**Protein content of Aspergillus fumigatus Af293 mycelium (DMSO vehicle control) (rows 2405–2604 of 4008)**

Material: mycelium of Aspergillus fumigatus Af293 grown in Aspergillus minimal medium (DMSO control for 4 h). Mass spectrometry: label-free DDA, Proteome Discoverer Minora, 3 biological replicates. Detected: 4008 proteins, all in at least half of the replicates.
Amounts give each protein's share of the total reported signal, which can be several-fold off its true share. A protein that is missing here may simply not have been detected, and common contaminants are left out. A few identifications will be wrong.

2405. Afu7g01350: 17 ppm
2406. Afu5g11660 – Ortholog(s) have phosphatidylinositol-3,5-bisphosphate binding, ubiquitin binding activity: 17 ppm
2407. Afu1g03680 – Ortholog(s) have cytosol localization: 17 ppm
2408. Afu4g09020 – Ortholog(s) have nucleus localization: 17 ppm
2409. Afu1g09490: 17 ppm
2410. Afu7g01580 – Ortholog(s) have nitrate reductase (NADPH) activity and role in molybdopterin cofactor biosynthetic process: 17 ppm
2411. Afu6g12970 – Ortholog(s) have microtubule plus-end binding activity: 17 ppm
2412. Afu4g03440: 17 ppm
2413. Afu3g02240: 17 ppm
2414. Afu2g01820 – Has domain(s) with predicted nucleic acid binding, nucleotide binding activity, role in RNA processing and intracellular localization: 17 ppm
2415. Afu4g11160: 17 ppm
2416. Afu4g09580 – Allergen Asp f 2: 17 ppm
2417. Afu3g08390 – Ortholog(s) have nucleus localization: 17 ppm
2418. Afu4g08300: 17 ppm
2419. Afu6g07080 – Ortholog(s) have role in ribosomal large subunit biogenesis and nucleolus localization: 17 ppm
2420. Afu3g06320: 17 ppm
2421. Afu2g12100: 17 ppm
2422. Afu3g07850 – Putative pheromone maturation dipeptidyl aminopeptidase: 17 ppm
2423. Afu1g10760 – Ortholog(s) have mRNA binding activity, role in cellular response to drug, ribosomal large subunit assembly and Noc1p-Noc2p complex, nucleolus localization: 17 ppm
2424. Afu5g07390 – Ortholog(s) have cytosol, nucleus localization: 17 ppm
2425. Afu5g15020 – Arsenic methyltransferase: 17 ppm
2426. Afu6g04260: 17 ppm
2427. Afu6g08230 – Has domain(s) with predicted zinc ion binding activity: 17 ppm
2428. Afu4g06670 – Allergen Asp f 7: 17 ppm
2429. Afu2g02510 – Ortholog(s) have role in positive regulation of conjugation with cellular fusion and TORC1 complex, cytoplasm localization: 17 ppm
2430. Afu3g05570 – Has domain(s) with predicted nucleic acid binding, zinc ion binding activity: 17 ppm
2431. Afu1g12090: 17 ppm
2432. Afu8g05430 – Ribosome biogenesis protein: 17 ppm
2433. Afu2g14900: 17 ppm
2434. Afu5g03430 – Ortholog(s) have histone demethylase activity (H3-trimethyl-K4 specific) activity: 17 ppm
2435. Afu4g03980: 17 ppm
2436. Afu2g16280 – Ortholog(s) have role in mitochondrial translation and mitochondrion localization: 17 ppm
2437. Afu5g09630 – Ortholog(s) have Golgi apparatus localization: 17 ppm
2438. Afu1g03660 – Has domain(s) with predicted hydrolase activity: 17 ppm
2439. Afu1g13930 – Ortholog(s) have mitochondrion localization: 17 ppm
2440. Afu1g09790: 16 ppm
2441. Afu1g04790 – Ortholog(s) have role in regulation of spore germination: 16 ppm
2442. Afu2g10890 – Ortholog(s) have cytosol localization: 16 ppm
2443. Afu3g11060 – Ortholog(s) have RNA binding activity, role in tRNA modification and cytoplasm, nucleus localization: 16 ppm
2444. Afu3g10650 – Ortholog(s) have endoplasmic reticulum localization: 16 ppm
2445. Afu6g07855: 16 ppm
2446. Afu4g06850 – Ortholog(s) have cytosol, glyoxysome localization: 16 ppm
2447. Afu3g08120 – Has domain(s) with predicted role in mRNA processing: 16 ppm
2448. Afu2g04040 – Ortholog(s) have mitochondrion localization: 16 ppm
2449. Afu5g08690 – Ortholog(s) have Prp19 complex, cytosol, spliceosomal complex localization: 16 ppm
2450. Afu2g16600: 16 ppm
2451. Afu3g03140: 16 ppm
2452. Afu2g16660 – Ortholog(s) have tRNA adenylyltransferase activity, role in tRNA 3'-terminal CCA addition and cytosol, mitochondrial matrix localization: 16 ppm
2453. Afu1g13260 – Ortholog(s) have cytosol localization: 16 ppm
2454. Afu7g05650 – Ortholog of Aspergillus fumigatus A1163 : AFUB_091230: 16 ppm
2455. Afu3g00310 – Ortholog(s) have extracellular region localization: 16 ppm
2456. Afu6g08250 – Ortholog(s) have nucleus localization: 16 ppm
2457. Afu4g10510 – Ortholog(s) have ferrous iron binding, ferroxidase activity, iron chaperone activity: 16 ppm
2458. Afu6g08680 – Ortholog(s) have cytosol, nucleus localization: 16 ppm
2459. Afu4g12120: 16 ppm
2460. Afu6g10510 – Ortholog(s) have SUMO activating enzyme activity, role in protein sumoylation and nucleus localization: 16 ppm
2461. Afu6g03850: 16 ppm
2462. Afu3g08620 – Ortholog(s) have role in negative regulation of Arp2/3 complex-mediated actin nucleation and actin cortical patch, nucleus localization: 16 ppm
2463. AfuMt00010 – Has domain(s) with predicted role in oxidation-reduction process and membrane localization: 16 ppm
2464. Afu2g17550 – Heptaketide hydrolyase ayg1: 16 ppm
2465. Afu2g10260: 16 ppm
2466. Afu8g05340 – Ortholog(s) have peptidase activity, role in protein targeting to ER, signal peptide processing and plasma membrane, signal peptidase complex localization: 16 ppm
2467. Afu3g08090: 16 ppm
2468. Afu2g09100 – Ortholog(s) have role in nuclear-transcribed mRNA catabolic process, meiosis-specific transcripts and nucleus localization: 16 ppm
2469. Afu7g05735 – Ortholog(s) have Golgi apparatus localization: 16 ppm
2470. Afu8g04340 – Putative cystathionine gamma-lyase: 16 ppm
2471. Afu5g03180 – Has domain(s) with predicted translation initiation factor activity, role in translational initiation and cytoplasm localization: 16 ppm
2472. Afu1g08940 – Putative pheromone processing carboxypeptidase: 16 ppm
2473. Afu2g07510: 16 ppm
2474. Afu2g02290 – Has domain(s) with predicted methyltransferase activity and role in translation: 16 ppm
2475. Afu3g14050: 16 ppm
2476. Afu6g14310 – Has domain(s) with predicted hydrolase activity and role in nucleotide catabolic process: 16 ppm
2477. Afu1g10497 – Ortholog(s) have SNAP receptor activity, role in Golgi vesicle transport, vesicle fusion and Golgi medial cisterna, SNARE complex localization: 16 ppm
2478. Afu8g06554 – Has domain(s) with predicted carbonate dehydratase activity, zinc ion binding activity: 15 ppm
2479. Afu2g02960 – Ortholog(s) have role in negative regulation of G0 to G1 transition and cytosol, nucleus localization: 15 ppm
2480. Afu4g04600 – Ortholog(s) have holocytochrome-c synthase activity and role in aerobic respiration, cytochrome c-heme linkage, filamentous growth of a population of un: 15 ppm
2481. Afu4g00610 – Putative aryl-alcohol dehydrogenase: 15 ppm
2482. Afu1g06050 – Has domain(s) with predicted sugar:proton symporter activity, role in carbohydrate transport and Golgi membrane, integral component of membrane localization: 15 ppm
2483. Afu8g04180 – Ortholog(s) have role in cellular response to glucose starvation and cytoplasm localization: 15 ppm
2484. Afu1g11530 – Has domain(s) with predicted carbon-carbon lyase activity, catalytic activity and role in cellular aromatic compound metabolic process: 15 ppm
2485. Afu2g16380 – Ortholog(s) have oxidoreductase activity, role in NADPH regeneration and cytoplasm, nucleus localization: 15 ppm
2486. Afu3g10830 – Putative glutathione transferase: 15 ppm
2487. Afu3g06700: 15 ppm
2488. Afu2g03280 – protein of unknown function: 15 ppm
2489. Afu8g04760 – Ortholog(s) have ureidoglycolate lyase activity and cytosol, nucleus localization: 15 ppm
2490. Afu1g09320 – Ortholog(s) have nucleus localization: 15 ppm
2491. Afu1g07010 – Putative phosphatidate cytidylyltransferase: 15 ppm
2492. Afu6g03460 – Fumipyrrole biosynthesis protein C: 15 ppm
2493. Afu7g02280 – Ortholog(s) have U5 snRNP localization: 15 ppm
2494. Afu5g03460 – Ortholog(s) have thymidylate kinase activity, uridylate kinase activity, role in dTDP biosynthetic process, dTTP biosynthetic process, dUDP biosynthetic pro: 15 ppm
2495. Afu3g10890 – Ortholog(s) have ATP-dependent RNA helicase activity: 15 ppm
2496. Afu1g10060: 15 ppm
2497. Afu5g11400 – Ortholog(s) have cytosol, nucleus localization: 15 ppm
2498. Afu6g02740: 15 ppm
2499. Afu5g13140: 15 ppm
2500. Afu7g02110 – Putative Ran-binding protein: 15 ppm
2501. Afu5g11730 – Ortholog(s) have protein kinase activity, role in maturation of SSU-rRNA from tricistronic rRNA transcript (SSU-rRNA, 5.8S rRNA, LSU-rRNA), positive regulatio: 15 ppm
2502. Afu2g04360 – WD repeat protein: 15 ppm
2503. Afu4g00770: 15 ppm
2504. Afu4g07120 – Ortholog(s) have holocytochrome-c synthase activity, role in cytochrome c-heme linkage and cytosol, mitochondrial intermembrane space, nucleus localization: 15 ppm
2505. Afu4g04270 – Ortholog(s) have thymidylate synthase activity, role in dTMP biosynthetic process and cytosol, nuclear periphery localization: 15 ppm
2506. Afu1g13370 – Putative aldo-keto reductase: 15 ppm
2507. Afu2g15000 – Ortholog(s) have stretch-activated, cation-selective, calcium channel activity, role in calcium ion transmembrane transport, cell volume homeosta: 15 ppm
2508. Afu3g06390 – Ortholog(s) have cytosol, nucleus localization: 15 ppm
2509. Afu3g11430 – Putative arginase: 15 ppm
2510. Afu2g01990 – Ortholog(s) have nucleolus localization: 15 ppm
2511. Afu2g11320 – Ortholog(s) have endoplasmic reticulum localization: 15 ppm
2512. Afu1g05730 – Ortholog(s) have Golgi apparatus localization: 15 ppm
2513. Afu6g09317 – Has domain(s) with predicted role in cell wall macromolecule catabolic process: 15 ppm
2514. Afu2g02030 – Amadoriase (fructosyl amine: oxygen oxidoreductase), isozyme I, FAD-linked enzyme involved in oxidative deglycation of glycated amino acids: 15 ppm
2515. Afu1g02620 – Ortholog of Aspergillus fumigatus A1163 : AFUB_003000: 15 ppm
2516. Afu2g02340: 15 ppm
2517. Afu6g13500: 15 ppm
2518. Afu4g06710 – Ortholog(s) have ATPase activity and cytosol, nucleus localization: 15 ppm
2519. Afu3g05740 – Aldose 1-epimerase: 15 ppm
2520. Afu4g06380 – Putative sterol carrier protein: 15 ppm
2521. Afu4g09840 – Has domain(s) with predicted catalytic activity, kynureninase activity, pyridoxal phosphate binding activity, role in NAD biosynthetic process, metabolic proces: 15 ppm
2522. Afu1g05240 – Ortholog(s) have DNA binding, ubiquitin-protein transferase activity and role in histone catabolic process, histone ubiquitination, regulation of transcrip: 15 ppm
2523. Afu4g10440 – protein of unknown function: 15 ppm
2524. Afu6g11070 – Ortholog(s) have cytosol, nucleus localization: 15 ppm
2525. Afu2g13400 – Ortholog(s) have fungal-type vacuole membrane localization: 15 ppm
2526. Afu3g10620 – Ortholog(s) have RNA polymerase II transcription factor activity, TBP-class protein binding RNA activity and role in regulation of transcription: 15 ppm
2527. Afu1g09240 – Has domain(s) with predicted ATP binding, ATP-dependent helicase activity, helicase activity, nucleic acid binding activity: 15 ppm
2528. Afu5g11340 – Ortholog(s) have enzyme regulator activity, guanyl-nucleotide exchange factor activity, translation initiation factor activity: 15 ppm
2529. Afu1g04450 – GNAT-type acetyltransferase: 15 ppm
2530. Afu4g04560: 14 ppm
2531. Afu4g01260 – Putative mitochondrial chaperone ATPase involved in the assembly of mitochondrial respiratory chain complex III: 14 ppm
2532. Afu8g00250 – dimethylallyl tryptophan synthase-related: 14 ppm
2533. Afu3g08560 – Ortholog(s) have gamma-glutamylcyclotransferase activity, role in glutathione catabolic process and cytosol, nucleus localization: 14 ppm
2534. Afu1g14240 – Ortholog(s) have role in Golgi vesicle transport and Golgi membrane localization: 14 ppm
2535. Afu6g13980 – Polyprenyl transferase pyr6: 14 ppm
2536. Afu8g00220 – Putative cytochrome P450: 14 ppm
2537. Afu5g07290 – Has domain(s) with predicted FMN binding, iron ion binding, oxidoreductase activity and role in oxidation-reduction process: 14 ppm
2538. Afu3g10540 – Has domain(s) with predicted oxidoreductase activity and role in metabolic process: 14 ppm
2539. Afu5g01900 – transcription factor: 14 ppm
2540. Afu6g12370: 14 ppm
2541. Afu6g00750 – Putative pyruvate decarboxylase: 14 ppm
2542. Afu5g08240 – Ortholog(s) have ADP-ribose diphosphatase activity, role in ribose phosphate metabolic process and cytosol, mitochondrion, nucleus localization: 14 ppm
2543. Afu3g04230 – Ortholog(s) have cytosol, nucleus localization: 14 ppm
2544. Afu5g00640 – Ortholog(s) have glyoxysome localization: 14 ppm
2545. Afu8g02440 – C-4 methyl sterol oxidase, putative: 14 ppm
2546. Afu3g12120 – Putative fatty acid oxygenase: 14 ppm
2547. Afu2g09730 – Has domain(s) with predicted nucleic acid binding, nucleotide binding activity: 14 ppm
2548. Afu6g08070 – Ortholog(s) have role in RNA metabolic process and cytoplasmic stress granule, nucleus, ribosome localization: 14 ppm
2549. Afu6g08830 – 2-oxoisovalerate dehydrogenase complex alpha subunit: 14 ppm
2550. Afu5g11850: 14 ppm
2551. Afu5g14210 – Glucose-repressible gene: 14 ppm
2552. Afu2g03970 – Ortholog(s) have cytosol, nucleus localization: 14 ppm
2553. Afu3g00520 – Has domain(s) with predicted NAD+ binding activity: 14 ppm
2554. Afu2g10360 – Ortholog(s) have kynureninase activity, role in 'de novo' NAD biosynthetic process from tryptophan and cytoplasm, nucleus localization: 14 ppm
2555. Afu3g11590 – Predicted autophagy protein with a predicted role in trafficking of autophagosomes and cytoplasm to vacuole: 14 ppm
2556. Afu7g04100 – Ortholog(s) have nucleus localization: 14 ppm
2557. Afu6g08120 – Ortholog(s) have histone kinase activity (H2A-S121 specific) activity: 14 ppm
2558. Afu6g13760 – Putative alpha-1,2-mannosidase subfamily protein: 14 ppm
2559. Afu3g06520: 14 ppm
2560. Afu1g13960 – Ortholog(s) have role in late endosome to vacuole transport via multivesicular body sorting pathway and endosome localization: 14 ppm
2561. Afu6g13460: 14 ppm
2562. Afu4g10620 – Has domain(s) with predicted 4-hydroxyphenylpyruvate dioxygenase activity and role in aromatic amino acid family metabolic process, oxidation-reduction process: 14 ppm
2563. Afu6g03960: 14 ppm
2564. Afu6g08620 – Ortholog(s) have cell division site, cell tip, cytosol, nucleus localization: 14 ppm
2565. Afu4g10430: 14 ppm
2566. Afu5g07440 – Ortholog(s) have GTPase activator activity, role in intracellular protein transport and cell division site, cytosol localization: 14 ppm
2567. Afu3g13280 – Ortholog(s) have role in assembly of large subunit precursor of preribosome, maturation of LSU-rRNA, ribosomal large subunit assembly and 90S preribos: 14 ppm
2568. Afu4g12070 – Ortholog(s) have guanyl-nucleotide exchange factor activity and role in Golgi to endosome transport, endocytosis, protein targeting to vacuole: 14 ppm
2569. Afu6g07060 – Ortholog(s) have mitochondrial outer membrane localization: 14 ppm
2570. Afu2g00850 – Ortholog of A. nidulans FGSC A4 : AN2026, A. niger CBS 513.88 : An03g00560, A. oryzae RIB40 : AO090012000015 and Aspergillus versicolor : Aspve1_0203049: 14 ppm
2571. Afu3g12290 – Ortholog(s) have role in mRNA splicing, via spliceosome, regulation of DNA methylation and U4/U6 x U5 tri-snRNP complex, U5 snRNP localization: 14 ppm
2572. Afu5g06140 – Ortholog(s) have histone acetyltransferase activity, role in regulation of transcription from RNA polymerase II promoter, tRNA wobble uridine modification and E: 14 ppm
2573. Afu8g04040 – Ortholog(s) have cytosol, mRNA cleavage and polyadenylation specificity factor complex localization: 14 ppm
2574. Afu2g08370 – Predicted glutathione S transferase: 14 ppm
2575. Afu2g12220: 14 ppm
2576. Afu6g13970 – FAD-dependent monooxygenase pyr5: 13 ppm
2577. Afu2g13070 – Ortholog(s) have cytosol, nucleus localization: 13 ppm
2578. Afu1g06080 – Ortholog(s) have cytoplasm, nucleolus localization: 13 ppm
2579. Afu5g11780: 13 ppm
2580. Afu6g07590 – Has domain(s) with predicted zinc ion binding activity: 13 ppm
2581. Afu1g13070 – Ortholog(s) have rRNA primary transcript binding, single-stranded telomeric DNA binding, snoRNA binding activity, role in rRNA processing, ribosomal: 13 ppm
2582. Afu1g09210 – Ortholog(s) have nucleus localization: 13 ppm
2583. Afu2g03260 – Ortholog(s) have cytosol, nucleus localization: 13 ppm
2584. Afu6g04860 – Ortholog(s) have 1-acylglycerol-3-phosphate O-acyltransferase activity, 1-acylglycerophosphocholine O-acyltransferase activity, role in glycerophospholip: 13 ppm
2585. Afu2g07560 – Ortholog(s) have role in mitochondrial protein processing, mitochondrial proton-transporting ATP synthase complex assembly and extrinsic component of mi: 13 ppm
2586. Afu3g09950 – Ortholog(s) have phospholipid:diacylglycerol acyltransferase activity, role in triglyceride biosynthetic process and endoplasmic reticulum localization: 13 ppm
2587. Afu5g08060 – Ortholog(s) have cytosol, nuclear membrane, nuclear periphery localization: 13 ppm
2588. Afu4g07390 – Ortholog(s) have Golgi apparatus, endoplasmic reticulum localization: 13 ppm
2589. Afu1g06400 – Serine/threonine protein kinase related to the PKA catalytic subunit: 13 ppm
2590. Afu1g15870: 13 ppm
2591. Afu3g00370 – Putative phosphoketolase: 13 ppm
2592. Afu1g13010 – Ortholog(s) have role in mitotic recombination: 13 ppm
2593. Afu6g13740 – Ortholog of A. nidulans FGSC A4 : AN0723, A. fumigatus Af293 : Afu1g13990, A. niger CBS 513.88 : An08g07150, An05g01960 and A. oryzae RIB40 : AO090103000371: 13 ppm
2594. Afu2g05085 – Ortholog(s) have azetidine-2-carboxylic acid acetyltransferase activity and cytosol, nucleus localization: 13 ppm
2595. Afu5g05740 – GDP-mannose transporter in the Golgi, involved in biosynthesis of the cell wall polysaccharide galactomannan: 13 ppm
2596. Afu2g08800: 13 ppm
2597. Afu5g02630: 13 ppm
2598. Afu2g16240 – Ortholog(s) have Ras guanyl-nucleotide exchange factor activity: 13 ppm
2599. Afu3g12840 – Putative signal peptidase I: 13 ppm
2600. Afu5g10840 – Ortholog(s) have mRNA binding activity and role in maturation of 5.8S rRNA from tricistronic rRNA transcript (SSU-rRNA, 5.8S rRNA, LSU-rRNA), matura: 13 ppm
2601. Afu5g03050 – Ortholog(s) have role in mRNA cis splicing, via spliceosome and Prp19 complex, mitotic spindle pole body, spliceosomal complex localization: 13 ppm
2602. Afu1g05640 – Ortholog(s) have cytosol localization: 13 ppm
2603. Afu6g04050: 13 ppm
2604. Afu5g04155 – Ortholog of A. nidulans FGSC A4 : AN8267, A. oryzae RIB40 : AO090102000618, Aspergillus wentii : Aspwe1_0116105 and Aspergillus sydowii : Aspsy1_0061914: 13 ppm